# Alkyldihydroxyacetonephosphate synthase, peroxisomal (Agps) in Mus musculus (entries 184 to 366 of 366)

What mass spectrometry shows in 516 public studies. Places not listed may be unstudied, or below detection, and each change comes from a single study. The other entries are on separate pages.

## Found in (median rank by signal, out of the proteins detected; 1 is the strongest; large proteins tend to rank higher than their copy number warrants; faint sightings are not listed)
- brainstem: rank 1800 of 3300 (1 study)
- mammary tumor cells: rank 1700 of 2700 (1 study)
- cortical neurons: rank 2400 of 5800 (6 studies, 800 to 2800)
- cardiomyocytes: rank 2400 of 5800 (2 studies, 1900 to 3000)
- colon: rank 2400 of 5700 (6 studies, 1900 to 3800)
- AML12 cells: rank 2100 of 4100 (3 studies, 1600 to 2400)
- intestinal organoids: rank 2400 of 5300 (2 studies, 1000 to 3700)
- hepatocytes: rank 2700 of 7100 (2 studies, 2400 to 3000)
- tail tendon: rank 1600 of 2300 (1 study)
- right ventricle: rank 2300 of 4900 (3 studies, 1600 to 2800)
- RAW264.7 cells (Mus musculus with Streptococcus suis): rank 1700 of 2800 (1 study)
- fetal liver HSPCs: rank 2000 of 3800 (1 study)
- Hepa 1-6 cells: rank 2600 of 6100 (2 studies, 2300 to 2800)
- small intestine epithelium: rank 2200 of 4200 (2 studies, 2000 to 2300)
- astrocytes: rank 2700 of 6800 (2 studies, 1800 to 3700)
- neuroblastoma tumor: rank 3000 of 8200 (2 studies, 2700 to 3300)
- brain endothelial cells: rank 2500 of 5500 (3 studies, 2400 to 3600)
- right atrium: rank 2500 of 5500 (2 studies, 2400 to 2500)
- skin fibroblasts: rank 2400 of 5400 (1 study)
- soleus muscle: rank 2400 of 5000 (2 studies, 2100 to 2600)
- left atrium: rank 2400 of 5300 (2 studies, 2400 to 2500)
- blood basophils: rank 2100 of 3700 (1 study)
- gastrocnemius muscle: rank 2200 of 4000 (2 studies, 1800 to 2600)
- cortical cultures: rank 2300 of 4200 (1 study)
- gonadal adipose tissue: rank 2800 of 6400 (1 study)
- activated splenocytes: rank 2500 of 5000 (1 study)
- neocortex: rank 2600 of 5100 (1 study)
- skeletal muscle: rank 2600 of 5200 (4 studies, 1600 to 3400)
- proximal colon: rank 2800 of 5900 (1 study)
- preCFU-E bone marrow progenitors: rank 2400 of 4400 (1 study)
- left ventricle: rank 2500 of 4900 (4 studies, 1600 to 2800)
- thalamus: rank 3400 of 8800 (1 study)
- heart: rank 2400 of 4500 (19 studies, middle half 1800 to 2800)
- liver sinusoidal endothelial cells: rank 2900 of 6500 (1 study)
- cortical thymic epithelial cells: rank 2000 of 2900 (1 study)
- granulosa cells: rank 2100 of 3200 (1 study)
- liver endothelial cells: rank 2400 of 4100 (1 study)
- distal colon: rank 2900 of 6000 (1 study)
- tibialis anterior muscle: rank 2100 of 3000 (1 study)
- pancreatic cancer cells: rank 3200 of 7100 (1 study)
- thymus: rank 3500 of 7800 (3 studies, 1500 to 3900)
- cerebral cortex: rank 3000 of 5800 (4 studies, 1900 to 4500)
- subcutaneous white adipose tissue: rank 3300 of 7100 (2 studies, 2900 to 3700)
- pancreatic epithelial cells: rank 2900 of 5400 (1 study)
- sperm: rank 2700 of 4700 (2 studies, 2100 to 3300)
- ileum: rank 3100 of 6100 (1 study)
- epididymal white adipose tissue: rank 2900 of 5500 (4 studies, 1800 to 3900)
- pancreatic islets: rank 3700 of 8400 (3 studies, 3700 to 4100)
- inhibitory forebrain neurons: rank 2500 of 3800 (1 study)
- cortico-hippocampal neurons: rank 2600 of 3800 (1 study)
- hippocampus: rank 3300 of 6200 (14 studies, middle half 2900 to 3700)
- brown adipose tissue: rank 3400 of 6300 (2 studies, 2600 to 4100)
- cortex: rank 3500 of 6700 (1 study)
- dentate gyrus: rank 3000 of 4700 (1 study)
- jejunum: rank 3200 of 5400 (3 studies, 2400 to 3300)
- marginal zone B cells: rank 3000 of 4900 (1 study)
- retina: rank 3400 of 6100 (3 studies, 3300 to 3400)
- splenic marginal zone B cells: rank 3000 of 4900 (1 study)
- corpus callosum: rank 2900 of 4500 (1 study)
- forebrain excitatory neurons: rank 3000 of 4700 (1 study)
- embryonic cerebral cortex: rank 3400 of 6200 (2 studies, 3300 to 3600)
- large intestine: rank 3800 of 7300 (1 study)
- brain: rank 3600 of 6700 (17 studies, middle half 2300 to 4500)
- liver: rank 3600 of 6500 (19 studies, middle half 2700 to 4100)
- striatum: rank 3900 of 7800 (3 studies, 2800 to 4000)
- visceral adipose tissue: rank 4200 of 8700 (1 study)
- spinal cord: rank 3300 of 5300 (2 studies, 2100 to 4400)
- nucleus accumbens: rank 3300 of 5400 (1 study)
- preMegE bone marrow progenitors: rank 2900 of 4200 (1 study)
- intestine: rank 3600 of 6200 (2 studies, 3000 to 4200)
- subcutaneous adipose tissue: rank 4400 of 8700 (1 study)
- cerebellum: rank 4100 of 6800 (2 studies, 3800 to 4300)
- thoracic aorta: rank 4400 of 7900 (1 study)
- adipose tissue: rank 4000 of 6500 (1 study)
- prefrontal cortex: rank 3900 of 6200 (3 studies, 2700 to 4000)
- hypothalamus: rank 4800 of 7100 (2 studies, 4600 to 4900)
- mammary xenograft tumor (Homo sapiens with Mus musculus): rank 5200 of 8300 (1 study)

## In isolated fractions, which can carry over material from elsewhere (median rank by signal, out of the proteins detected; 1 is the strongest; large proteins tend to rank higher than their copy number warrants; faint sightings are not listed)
- J774 macrophages, light membranes: rank 180 of 3100 (1 study)
- bone marrow-derived dendritic cells, phagosomes: rank 200 of 2300 (1 study)
- placenta, extracellular vesicles: rank 150 of 1200 (1 study)
- kidney, extracted fraction: rank 270 of 2300 (1 study)
- splenic dendritic cells, intracellular compartment: rank 320 of 1500 (1 study)
- kidney, integral membranes: rank 370 of 1700 (1 study)
- spleen, integral membranes: rank 460 of 2200 (1 study)
- lung, integral membranes: rank 460 of 2200 (1 study)
- iKras PDAC cells, OOPS organic phase: rank 520 of 2800 (1 study)
- embryonic stem cells, nuclear extract: rank 610 of 3800 (1 study)
- embryonic fibroblasts, membranes: rank 640 of 3700 (1 study)
- E0771 LM2 cells, plasma membrane: rank 650 of 3300 (1 study)
- bone marrow-derived macrophages, phagosomes: rank 520 of 2100 (1 study)
- kidney, nuclear extract: rank 1000 of 7200 (1 study)
- bone marrow, membranes: rank 1100 of 8500 (1 study)
- liver, mitochondria: rank 570 of 2000 (1 study)
- GT1-7 cells, light organelle pellet: rank 880 of 3500 (1 study)
- heart, membranes: rank 1100 of 4900 (1 study)
- small intestinal epithelial cells, membranes: rank 1300 of 6400 (1 study)
- embryonic stem cells, nucleus: rank 1300 of 6700 (1 study)
- pancreas, soluble fraction: rank 1100 of 4000 (1 study)
- GT1-7 cells, mitochondria: rank 1000 of 3400 (1 study)
- heart left ventricle, soluble fraction: rank 1300 of 5500 (1 study)
- brain, membranes: rank 1200 of 4300 (2 studies, 1100 to 1300)
- C2C12 cells, cytoplasm: rank 1700 of 6900 (1 study)
- lung, nuclear extract: rank 1800 of 7400 (1 study)
- cerebral cortex, synaptoneurosomes: rank 2400 of 8600 (1 study)

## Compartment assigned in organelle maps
- peroxisome: kidney, liver, E14TG2a cells

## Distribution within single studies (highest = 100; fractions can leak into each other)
- left ventricle 100, right ventricle 100, right atrium 48, left atrium 45
- kidney 100, brain 15, liver 15
- lung 100, kidney 87, spleen 45, thymus 42
- BV-2 cells 100, microglia 54, cultured microglia 49
- kidney 100, brain 18, liver 16
- kidney 100, bone marrow 18, lung 15, gonadal adipose tissue 13, down to skeletal muscle 5
- dorsal root ganglion 100, dorsal spinal cord 72, sciatic nerve 66, paw skin 20
- fractions of neural stem cells: nucleus 100, whole 83, cytosol 33
- fractions of 4T1 cells: 2800 g pellet 100, blebbisomes 97, motile vesicles 60, large extracellular vesicles 40, down to small extracellular vesicles 2

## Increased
- LPS + IL-4 stimulation vs naive — primary B cells from mouse lymph nodes, activated in culture — 1.6x (n=3)
- activated vs naive — primary B cells from mouse lymph nodes — 1.7x (n=3)
- LPS and IL-4 (24 h) vs naive — CD19+ B cells sorted from lymph nodes of adult C57BL/6 mice — 1.5x (n=3)
- CPT1 inhibitor vs none, both under mTOR inhibitor for 5 days — single pre-implantation mouse embryos — 2x (n=4)
- Emc3 knockout vs floxed control — brown adipose tissue of mice — 3.1x (n=3)
- epithelial Dhps deletion vs floxed control, both infected with Citrobacter rodentium — isolated colonic epithelial cells of mice — 1.9x (n=3)
- wild-type C. rodentium-attached cells (6 dpi) vs uninfected — EpCAM+ colonic epithelial cells sorted from distal colon of C57BL/6 mice — 1.8x (n=3)
- CRM12 C. rodentium-attached cells (6 dpi) vs uninfected — EpCAM+ colonic epithelial cells sorted from distal colon of C57BL/6 mice — 2x (n=3)
- 8 weeks high-fat diet vs 8 weeks regular chow — epididymal visceral white adipose tissue of mice — 3.1x (n=5)
- 4 weeks high-fat diet then 4 weeks chow vs 8 weeks regular chow — epididymal visceral white adipose tissue of mice — 3.1x (n=5)
- hypoxia (10% O2) 48 h vs normoxia — mouse HL-1 cardiomyocyte cells — 2.2x (n=3)
- day 4 neutrophils vs day 0 progenitors, control cells — neutrophils differentiated from mouse Hoxb8 cells for 4 days vs mouse Hoxb8 cell-derived progenitors, before differentiation — 2.2x (n=3)
- wild-type Citrobacter rodentium infection vs uninfected — intestinal epithelial cells isolated from the colon of mice — 1.6x (n=2)
- 4 weeks vs 1 week of age — kidney of C57BL/6J mice — 2.2x (n=10)
- DEN-induced tumor vs nontumor tissue of DEN-treated mice — mitochondria isolated from liver of adult C3H/HeJ mice — 2.2x (n=9)
- CCl4 vs olive oil control — liver of male C57BL/6 mice — 1.4x (n=3)
- liver-specific Lonp1 knockout vs wild type — liver of mice — 1.7x (n=3)
- hepatocyte-specific Atg7 knockout vs control — cytoplasmic fraction of livers from 3-month-old C57BL/6 mice — 4.6x
- hepatocyte Atg7 knockout with p62 S351A vs control — cytoplasmic fraction of livers from 3-month-old C57BL/6 mice — 3.9x
- hepatocyte Atg7 knockout with p62 T352A vs control — cytoplasmic fraction of livers from 3-month-old C57BL/6 mice — 2.4x
- 24 h activation with anti-CD3/CD28 vs resting, young mice — naive CD4+ T cells purified from spleens of mice — 3x (n=3)
- valinomycin vs vehicle — mouse NIH-3T3 fibroblasts — 2.3x (n=3)
- postnatal day 5 vs day 2 — oocytes isolated from mouse ovaries — 4.7x (n=6)
- cerulein-induced acute pancreatitis vs sham — pancreas of mice — 2.1x (n=6)
- zygotene vs leptotene spermatocytes — sorted male germ cells from mouse testis — 1.6x (n=3)

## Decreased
- Lactobacillus reuteri lysate vs untreated, day 8 of differentiation — 3T3-L1 adipocytes differentiated in culture — 4.2x (n=4)
- GATA-2 -77 enhancer mutant vs wild type — FACS-sorted blood progenitor cells from mice — 1.7x (n=3)
- 4 weeks vs 1 week of age — brain of C57BL/6J mice — 1.9x (n=9)
- Pex2 knockout vs control — brainstem of 10-day-old mice — 2.6x (n=5)
- Pex2 knockout vs control — cerebellum of 10-day-old mice — 1.9x (n=5)
- Pex2 knockout vs control — cerebral cortex of 10-day-old mice — 2x (n=5)
- Usp30 knockout vs wild type, both restimulated with anti-CD3 for 4.5 h plus cycloheximide — in vitro activated cytotoxic T lymphocytes from mouse, maintained in IL-2 — 1.5x (n=4)
- day 3 vs day 0 of reprogramming, wild-type — mouse embryonic fibroblasts and early iPSC colonies during reprogramming with Yamanaka factors — 1.8x (n=3)
- day 3 vs day 0 of reprogramming, CYLD-deficient — mouse embryonic fibroblasts and early iPSC colonies during reprogramming with Yamanaka factors — 1.7x (n=3)
- LPS (6 h) vs untreated, in MARCKS knockout cells — immortalized mouse macrophages with CRISPR MARCKS knockout — 1.6x (n=3)
- LPS (24 h) vs untreated, in MARCKS knockout cells — immortalized mouse macrophages with CRISPR MARCKS knockout — 1.6x (n=3)
- differentiated enterocyte-like state (Wnt inhibition with IWP-2) vs crypt-like state (Wnt stimulation with CHIR99021) — mini-gut organoids grown from mouse Lgr5+ intestinal stem cells in Matrigel — 2x (n=3)
- differentiated (Wnt inhibition, IWP-2) vs crypt-like (Wnt stimulation, CHIR99021) — mini-gut organoids grown in Matrigel from mouse Lgr5+ intestinal stem cells — 2x (n=3)
- unilateral ureteral obstruction vs sham operation — kidney of adult mice — 5.1x (n=5)
- 30% caloric restriction vs ad libitum feeding, both with vehicle — kidney of adult male C57Bl6 mice — 1.8x (n=5)
- methionine-deprived diet vs control diet, both after ischemia-reperfusion injury — kidney of male mice — 1.7x (n=3)
- 4 weeks vs 1 week of age — liver of C57BL/6J mice — 1.7x (n=10)
- 4F mini-oocytes (day 21) vs in vivo fully grown oocytes — oocyte-like cells (mini-oocytes) induced in culture from mouse embryonic stem cells vs fully grown oocytes collected from ovaries of mice — 2.5x (n=3)
- valinomycin with oleic acid vs valinomycin alone — mouse NIH-3T3 fibroblasts — 1.8x (n=3)
- 14-week-old vs 4-week-old females — sciatic nerve of C57BL/6J mice — 1.9x (n=3)
- smooth muscle-specific LRP1 knockout vs wild type — superior mesenteric artery of 14-week-old mice — 1.7x (n=4)

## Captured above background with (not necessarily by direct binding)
- TRF2 ChIP vs IgG ChIP — ChIP pull-downs of crosslinked chromatin from mouse R1E embryonic stem cells — 6.1x (n=4)
- FLAG-Egr1-uORF pull-down vs NIF control pull-down, without cLTP — anti-FLAG pull-downs from cultured mouse primary neurons — 6.1x (n=3)
- FLAG-Egr1-uORF pull-down vs NIF control pull-down, with 1 h cLTP — anti-FLAG pull-downs from cultured mouse primary neurons — 6.4x (n=3)

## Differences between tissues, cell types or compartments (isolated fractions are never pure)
- MoVes vs small EVs — extracellular vesicles from mouse 4T1 breast cancer cells — 40x higher (n=3)
- isolated brain endothelial cells vs full brain tissue — Mus musculus — 3.1x higher (n=4)
- GFP-positive interneurons vs GFP-negative cells, both sham — Mus musculus — 2.9x lower (n=6)
- kidney vs brain — Mus musculus — 6.4x higher (n=2)
- kidney vs brain — Mus musculus — 5.4x higher (n=2)
- kidney vs liver, ZT4 — Mus musculus nuclear extract — 6.2x higher (n=3)
- kidney vs liver, ZT7 — Mus musculus nuclear extract — 25x higher (n=3)
- kidney vs liver, ZT10 — Mus musculus nuclear extract — 12x higher (n=3)
- left atrium vs left ventricle — heart tissue of mice — 2.2x lower (n=3)
- lung vs liver, ZT7 — Mus musculus nuclear extract — 6x higher (n=3)
- lung vs liver, ZT10 — Mus musculus nuclear extract — 3.3x higher (n=3)
- nucleus vs cytosol — mouse neural stem cells — 2.4x higher (n=4)
- sorted mast cells vs total peritoneal exudate cells — Mus musculus — 3.2x higher (n=6)
- preCFU-E vs preMegE, both wild type — Mus musculus — 1.6x higher (n=3)
- right atrium vs right ventricle — heart tissue of mice — 2.1x lower (n=3)
- exosomes vs parental cell lysate — Mus musculus T-cell blasts — 3.5x higher (n=3)

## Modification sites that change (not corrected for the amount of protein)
- S52 phosphorylation (Q8C0I1): JAK2 V617F vs wild-type JAK2, both untreated — mouse Ba/F3 pro-B cells expressing JAK2 — quantified only in V617F untreated (n=4)
- S52 phosphorylation (Q8C0I1): EPO vs untreated, wild-type JAK2 — mouse Ba/F3 pro-B cells expressing JAK2 — quantified only in WT EPO (n=4)
- S57 phosphorylation (Q8C0I1): JAK2 V617F vs wild-type JAK2, both untreated — mouse Ba/F3 pro-B cells expressing JAK2 — 1.7x higher (n=4)
- Y632 phosphotyrosine (Q8C0I1): Fgfr2 lacking exon 18 vs full-length Fgfr2 — mouse NMuMG mammary epithelial cells stably expressing the indicated construct — 2.4x higher (n=3)